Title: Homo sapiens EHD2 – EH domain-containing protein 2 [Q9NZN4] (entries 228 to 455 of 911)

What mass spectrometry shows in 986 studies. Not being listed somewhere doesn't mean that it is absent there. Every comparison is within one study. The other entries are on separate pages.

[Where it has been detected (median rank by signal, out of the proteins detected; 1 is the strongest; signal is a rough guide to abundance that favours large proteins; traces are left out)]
  brain capillary	no. 190 of 390 (1 study)
  mammary epithelial and breast cancer cell lines	no. 630 of 4300 (1 study)
  skeletal muscle fibers	no. 450 of 2200 (7 studies, 260 to 1600)
  seminal vesicle	no. 410 of 1800 (1 study)
  dermal interstitial fluid	no. 350 of 1300 (1 study)
  hCMEC/D3 cells	no. 730 of 5500 (2 studies, 520 to 940)
  renal proximal tubular epithelial cells	no. 850 of 7500 (1 study)
  cytotrophoblast progenitor cells	no. 530 of 2900 (1 study)
  SCC-25 cells	no. 570 of 3300 (1 study)
  pleura	no. 750 of 5500 (1 study)
  WPMY-1 cells	no. 560 of 3100 (1 study)
  DKFZ-BT40 cells	no. 760 of 5600 (1 study)
  urothelial cells (Homo sapiens with BK polyomavirus)	no. 880 of 7500 (1 study)
  podocytes	no. 530 of 2700 (2 studies, 430 to 620)
  RPE1 cells	no. 560 of 3000 (6 studies, 300 to 830)
  SCaBER cells	no. 760 of 5400 (1 study)
  thyroid gland	no. 660 of 4000 (3 studies, 430 to 750)
  type 1 skeletal muscle fibers	no. 450 of 1900 (1 study)
  A549 cells (Homo sapiens with Severe acute respiratory syndrome coronavirus 2)	no. 670 of 4100 (4 studies, 310 to 1000)
  PANC-1 and stellate cell co-culture	no. 500 of 2200 (1 study)
  alveolar type 2 epithelial cells	no. 550 of 2600 (1 study)
  urothelial cells	no. 940 of 7500 (1 study)
  SUM159PT cells	no. 810 of 5600 (6 studies, 370 to 1700)
  keratinocytes	no. 700 of 4100 (6 studies, 270 to 2200)
  intestine	no. 530 of 2400 (2 studies, 470 to 600)
  type 2 skeletal muscle fibers	no. 480 of 1900 (1 study)
  DKFZ-BT66 cells	no. 840 of 5700 (1 study)
  jejunal mucosa	no. 890 of 6400 (1 study)
  cholangiocytes	no. 960 of 7500 (1 study)
  abdominal aorta	no. 280 of 600 (1 study)
  U251 cells	no. 850 of 5400 (3 studies, 320 to 4100)
  SNU-423 cells	no. 950 of 6600 (1 study)
  lentoid bodies	no. 1100 of 8700 (1 study)
  cortex-derived Silk-Ovarioids	no. 280 of 580 (1 study)
  glioblastoma cells	no. 940 of 6400 (5 studies, 300 to 1900)
  colorectal tumor	no. 750 of 4000 (5 studies, 320 to 1600)
  SNU-387 cells	no. 940 of 6300 (2 studies, 490 to 1400)
  breast lobules	no. 360 of 900 (1 study)
  pancreatic stellate cells	no. 620 of 2600 (2 studies, 340 to 900)
  SK-MEL-147 cells	no. 1100 of 8000 (1 study)
  right atrial appendage	no. 760 of 3900 (1 study)
  medulla-derived Silk-Ovarioids	no. 300 of 580 (1 study)
  bronchial epithelial cells (Homo sapiens with Severe acute respiratory syndrome coronavirus 2)	no. 900 of 5400 (1 study)
  MCF10A cells	no. 830 of 4500 (10 studies, middle half 670 to 1300)
  2102Ep cells	no. 700 of 3200 (1 study)
  skin dermal-epidermal junction	no. 380 of 920 (1 study)
  pancreatic ductal adenocarcinoma cells	no. 470 of 1400 (1 study)
  HUVEC-CS cells	no. 960 of 5900 (1 study)
  proximal tubular epithelial cells	no. 1000 of 6400 (1 study)
  HK-2 cells (Homo sapiens with Severe acute respiratory syndrome coronavirus 2)	no. 830 of 4300 (1 study)
  PNT1A cells	no. 930 of 5300 (1 study)
  metastatic pancreatic ductal adenocarcinoma tumor	no. 1100 of 7000 (1 study)
  pancreatic stroma	no. 570 of 2000 (1 study)
  SiHa cells (Homo sapiens with Human papillomavirus type 16)	no. 810 of 3900 (1 study)
  A431 cells	no. 1000 of 6200 (4 studies, 580 to 1400)
  3D bone model	no. 760 of 3300 (1 study)
  A549-ACE2 cells (Homo sapiens with Severe acute respiratory syndrome-related coronavirus)	no. 990 of 5700 (1 study)
  bronchial epithelial cells (Homo sapiens with Severe acute respiratory syndrome-related coronavirus)	no. 960 of 5400 (1 study)
  chorionic villi	no. 510 of 1500 (1 study)
  breast tumor	no. 750 of 3200 (7 studies, 250 to 2700)
  astrocytes (Homo sapiens with Severe acute respiratory syndrome coronavirus 2)	no. 980 of 5600 (1 study)
  A549 cells (Homo sapiens with Influenza A virus)	no. 1100 of 7100 (4 studies, 960 to 1500)
  meningioma	no. 530 of 1600 (2 studies, 160 to 900)
  HFE cells	no. 540 of 1700 (1 study)
  LPS141 cells	no. 1100 of 6600 (1 study)
  HaCaT cells (Homo sapiens with Human alphaherpesvirus 1)	no. 1000 of 5800 (1 study)
  kidney cortex	no. 920 of 4600 (2 studies, 840 to 990)
  pelvis	no. 990 of 5400 (1 study)
  iPSC-derived astrocytes	no. 1100 of 6800 (4 studies, 400 to 1500)
  head and neck squamous cell carcinoma tumor	no. 1300 of 9200 (1 study)
  lung adenocarcinoma cells	no. 1100 of 7100 (2 studies, 150 to 2100)
  Hs68 cells	no. 460 of 1200 (1 study)
  SET-2 cells	no. 1000 of 5900 (1 study)
  intervertebral disc	no. 510 of 1400 (1 study)
  osteosarcoma cells	no. 1200 of 7100 (1 study)
  LM2 cells	no. 1200 of 7400 (1 study)
  glioma stem cells	no. 1200 of 7000 (3 studies, 930 to 1400)
  cultured breast cell line	no. 1200 of 6900 (1 study)
  HaCaT cells	no. 690 of 2300 (10 studies, middle half 480 to 960)
  HMEC-1 cells	no. 830 of 3300 (1 study)
  A431/CCKBR cells	no. 860 of 3500 (1 study)
  H1975 cells	no. 790 of 3000 (1 study)
  N/TERT keratinocytes	no. 990 of 4700 (1 study)
  pelvis bone marrow	no. 1100 of 5500 (1 study)
  SK-HEP-1 cells	no. 890 of 3600 (1 study)
  MDA-MB-231 cells	no. 1000 of 4700 (35 studies, middle half 690 to 1200)
  ovarian carcinoma	no. 990 of 4400 (1 study)
  duodenum	no. 550 of 1300 (2 studies, 520 to 580)
  SCC13 cells	no. 1000 of 4400 (1 study)
  N/TERT-1 keratinocytes	no. 1300 of 6900 (1 study)
  U-87 MG cells	no. 1100 of 5200 (4 studies, 690 to 1500)
  PC-3 cells	no. 1300 of 7500 (3 studies, 760 to 3100)
  rectal cancer	no. 980 of 4000 (1 study)
  SiHa cells	no. 590 of 1400 (1 study)
  BEAS-2B cells	no. 1100 of 5100 (2 studies, 860 to 1400)
  BT40 cells	no. 1100 of 4600 (1 study)
  liver spheroids	no. 1200 of 5900 (1 study)
  vertebra	no. 1200 of 5700 (1 study)
  A549-ACE2 cells	no. 1200 of 5700 (3 studies, 990 to 3400)
  OVCAR-8 cells	no. 1200 of 6000 (3 studies, 1000 to 1900)
  epithelium overlying fibroblastic foci	no. 800 of 2500 (1 study)
  astrocytes (Homo sapiens with Human immunodeficiency virus 1 with Severe acute respiratory syndrome coronavirus 2)	no. 1200 of 5600 (1 study)
  NCI-H1568 cells	no. 1400 of 7200 (1 study)
  glioblastoma stem cells	no. 870 of 2900 (2 studies, 790 to 960)
  MelJuso cells	no. 950 of 3400 (1 study)
  VM-Cub-1 cells	no. 800 of 2400 (1 study)
  triple-negative breast cancer cells	no. 780 of 2300 (1 study)
  bile duct	no. 860 of 2800 (2 studies, 470 to 1300)
  epidermis of skin equivalent	no. 1000 of 3700 (1 study)
  esophageal epithelium	no. 830 of 2500 (1 study)
  pancreas	no. 840 of 2600 (5 studies, 530 to 3400)
  H4 cells	no. 1200 of 5100 (1 study)
  BT-474 cells	no. 1200 of 5600 (3 studies, 920 to 2700)
  SQ20B cells	no. 960 of 3200 (1 study)
  OECM-1 cells	no. 1400 of 6700 (1 study)
  pancreatic neuroendocrine neoplasm	no. 1400 of 7000 (1 study)
  blood serum	no. 630 of 1300 (1 study)
  MDA-MB-231-LM2 cells	no. 1300 of 5600 (1 study)
  K029A cells	no. 1400 of 6300 (1 study)
  epidermal keratinocytes	no. 950 of 2900 (3 studies, 870 to 1400)
  ovarian tumor	no. 1500 of 7300 (3 studies, 1000 to 1600)
  A549-ACE2 cells (Homo sapiens with Severe acute respiratory syndrome coronavirus 2)	no. 1300 of 5700 (3 studies, 990 to 3200)
  H292 cells	no. 720 of 1700 (1 study)
  luminal progenitor cells	no. 1400 of 5800 (1 study)
  SKOV3-IP1 cells	no. 1400 of 6300 (1 study)
  kidney	no. 1000 of 3200 (7 studies, 400 to 1600)
  tonsil	no. 1100 of 3600 (2 studies, 750 to 1400)
  intervertebral disc (Homo sapiens with Mycobacterium tuberculosis)	no. 670 of 1400 (1 study)
  skin organoid epidermis	no. 1500 of 7100 (1 study)
  AC16 cells (Homo sapiens with Severe acute respiratory syndrome coronavirus 2)	no. 1200 of 4400 (1 study)
  epidermis	no. 890 of 2400 (2 studies, 280 to 1500)
  exocrine pancreas parenchyma	no. 890 of 2500 (1 study)
  limbal epithelial stem cells	no. 1200 of 4100 (1 study)
  T24 cells	no. 1400 of 5700 (3 studies, 1000 to 2100)
  astrocytes	no. 1200 of 4000 (3 studies, 670 to 1200)
  Burkitt lymphoma tumor	no. 1300 of 4900 (1 study)
  Panc-1 cells	no. 1400 of 5600 (8 studies, middle half 1200 to 1500)
  EGI-1 cells	no. 1400 of 5800 (1 study)
  colorectal adenoma	no. 1300 of 5200 (2 studies, 1300 to 1400)
  pancreatic tumor epithelium	no. 1000 of 3200 (1 study)
  NCI-H838 cells	no. 1100 of 3100 (1 study)
  H226 cells	no. 1100 of 3100 (1 study)
  brain	no. 1200 of 4300 (6 studies, 95 to 3200)
  glomeruli	no. 1200 of 3800 (2 studies, 680 to 1700)
  RPTEC/TERT1 cells	no. 1100 of 3300 (2 studies)
  melanoma tumor	no. 1000 of 2700 (1 study)
  HGEK-16 gingival keratinocytes (Homo sapiens with Aggregatibacter aphrophilus with Aggregatibacter actinomycetemcomitans)	no. 1100 of 3300 (1 study)
  craniopharyngioma	no. 1200 of 3600 (1 study)
  Caki-1 cells	no. 920 of 2200 (3 studies, 640 to 1100)
  ReN-derived astrocytes	no. 950 of 2300 (1 study)
  honeycomb cyst airway	no. 1200 of 3500 (1 study)
  SK-N-SH cells	no. 1100 of 3300 (1 study)
  iPSC-derived astrocytes (Homo sapiens with JC polyomavirus)	no. 1700 of 7600 (1 study)
  liver	no. 1400 of 4700 (20 studies, middle half 1100 to 1600)
  Caki-2 cells	no. 1200 of 3300 (1 study)
  transplanted colon organoids	no. 1400 of 4700 (1 study)
  NCI-H2030 cells	no. 1500 of 5600 (2 studies, 1200 to 1800)
  ascending colon	no. 970 of 2300 (1 study)
  vertebra bone marrow	no. 1500 of 5400 (1 study)
  pancreatic islets	no. 1400 of 4700 (3 studies, 690 to 1600)
  proximal colon	no. 810 of 1600 (1 study)
  endometrium	no. 1300 of 4000 (1 study)
  T-ALL cells	no. 1800 of 7500 (1 study)
  A375 cells	no. 1600 of 6000 (13 studies, middle half 1500 to 2900)
  stem cell-derived cardiomyocyte aggregates	no. 1300 of 4000 (1 study)
  HLE-B3 cells	no. 1400 of 4600 (1 study)
  breast cell lines	no. 1000 of 2300 (1 study)
  OKF6/TERT1 cells	no. 1400 of 4100 (1 study)
  olfactory bulb	no. 1200 of 3000 (2 studies, 960 to 1400)
  giant cell tumor of bone cells	no. 1800 of 7000 (1 study)
  gingiva	no. 810 of 1400 (1 study)
  HPNE cells	no. 1500 of 4900 (1 study)
  low-grade serous ovarian carcinoma cell lines	no. 1600 of 5500 (1 study)
  retinal pigment epithelium	no. 1800 of 7100 (1 study)
  JSQ-3 cells	no. 1200 of 3300 (1 study)
  organotypic epidermis	no. 1800 of 6700 (1 study)
  Ewing sarcoma xenograft tumors (Homo sapiens with Mus musculus)	no. 1700 of 5600 (1 study)
  pancreatic cancer cells	no. 1900 of 7000 (2 studies, 1000 to 2700)
  HGEK-16 gingival keratinocytes (Homo sapiens with Aggregatibacter actinomycetemcomitans)	no. 1300 of 3300 (1 study)
  terminal ileum	no. 880 of 1500 (1 study)
  NCI-H292 cells	no. 1000 of 2000 (1 study)
  SK-N-SH cells (Homo sapiens with West Nile virus)	no. 1300 of 3200 (1 study)
  iPSC-derived myoblasts	no. 1700 of 5700 (1 study)
  HGEK-16 gingival keratinocytes (Homo sapiens with Aggregatibacter aphrophilus)	no. 1300 of 3300 (1 study)
  liver metastasis	no. 1900 of 7000 (1 study)
  temporal lobe	no. 1400 of 3800 (1 study)
  Merkel cell carcinoma xenograft tumor (Homo sapiens with Mus musculus)	no. 2400 of 11000 (1 study)
  exocrine pancreas	no. 1800 of 5800 (2 studies, 1200 to 2300)
  epithelial cells	no. 1300 of 2900 (1 study)
  distal colon	no. 930 of 1600 (1 study)
  HGEK-16 gingival keratinocytes	no. 1300 of 3100 (1 study)
  THP-1 macrophages (Homo sapiens with Vaccinia virus)	no. 2000 of 7200 (1 study)
  H441 cells	no. 2100 of 7700 (2 studies, 1900 to 2300)
  glomerulus	no. 1000 of 1900 (3 studies, 740 to 1500)
  PSN1 cells	no. 2200 of 8900 (1 study)
  surgical drain fluid	no. 990 of 1700 (1 study)
  premotor cortex	no. 1500 of 3700 (1 study)
  pancreatic ductal adenocarcinoma xenograft (Homo sapiens with Mus musculus)	no. 1300 of 2800 (1 study)
  perirhinal cortex	no. 1700 of 4900 (1 study)
  MFM223 and MDA-MB-231 cells	no. 2000 of 6900 (1 study)
  primary hepatocytes	no. 1000 of 1700 (1 study)
  bronchial epithelial cells	no. 1700 of 4600 (2 studies, 880 to 2400)
  medulloblastoma tumor	no. 2200 of 8300 (1 study)
  C-28/I2 cells	no. 1500 of 3800 (1 study)
  SK-N-SH cells (Homo sapiens with Japanese encephalitis virus)	no. 1400 of 3200 (1 study)
  LN-18 cells	no. 1200 of 2300 (1 study)
  cerebral cortex	no. 1800 of 5500 (5 studies, 780 to 2500)
  HT-29 cells	no. 2100 of 7100 (6 studies, 870 to 3900)
  SK-N-SH cells (Homo sapiens with Severe acute respiratory syndrome coronavirus 2)	no. 1700 of 4600 (1 study)
  Calu-3 cells (Homo sapiens with Severe acute respiratory syndrome coronavirus 2)	no. 2200 of 7400 (4 studies, 1900 to 3600)
  bladder cancer cell lines	no. 1800 of 4900 (1 study)
  RD cells	no. 2300 of 7700 (2 studies, 1900 to 2700)
  oral squamous cell carcinoma tissue	no. 1100 of 1700 (1 study)
  brainstem	no. 1700 of 4000 (1 study)
  HCT116 cells	no. 2000 of 6000 (27 studies, middle half 1600 to 2300)
  MEG-01 cells	no. 2300 of 7300 (2 studies, 2100 to 2400)
  small airway	no. 1400 of 2600 (1 study)
  SCC61 cells	no. 1500 of 3300 (1 study)
  medulloblastoma	no. 2400 of 7700 (2 studies, 2200 to 2500)
  trophoblast stem cells	no. 1900 of 5200 (2 studies, 790 to 3100)
  skin tumor	no. 2200 of 6500 (1 study)
  T47D cells	no. 2000 of 5200 (4 studies, 840 to 4000)
  BT12 cells	no. 1300 of 2400 (1 study)
  LM3 cells	no. 2000 of 5300 (1 study)
  DAOY cells	no. 2100 of 5900 (2 studies, 1600 to 2700)
  ES-2 cells	no. 1900 of 4800 (1 study)
  MDA-MB-415 cells	no. 1800 of 4000 (1 study)
  colon organoids	no. 2400 of 7500 (1 study)